Title: irf2bpl Interferon regulatory factor 2-binding protein-like, Danio rerio

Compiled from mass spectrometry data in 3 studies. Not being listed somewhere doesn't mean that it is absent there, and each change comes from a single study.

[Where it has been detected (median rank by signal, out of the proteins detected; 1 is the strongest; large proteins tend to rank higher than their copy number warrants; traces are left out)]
* PAC2 cells	#1900 of 6400 (1 study)
* larval trunk	#3300 of 6800 (1 study)

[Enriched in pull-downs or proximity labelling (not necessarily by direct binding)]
* BONCAT (DBCO-agarose click) pull-downs from whole zebrafish larvae; AHA-labeled (4 mM, 48 h) vs unlabeled control: quantified only in AHA 48 h (n=3)